NQO2 – Ribosyldihydronicotinamide dehydrogenase [quinone] in Macaca mulatta

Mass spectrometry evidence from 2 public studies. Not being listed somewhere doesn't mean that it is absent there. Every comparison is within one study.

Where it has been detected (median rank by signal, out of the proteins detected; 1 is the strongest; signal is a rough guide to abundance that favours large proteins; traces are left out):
seminal plasma; rank 790 of 1600 (1 study)
liver; rank 1800 of 4900 (1 study)
pancreas; rank 2600 of 5300 (1 study)
lung; rank 3700 of 6200 (1 study)
supramarginal gyrus; rank 3800 of 6200 (1 study)
adrenal gland; rank 4100 of 7100 (1 study)
kidney; rank 4000 of 5900 (1 study)
stomach; rank 4500 of 6600 (1 study)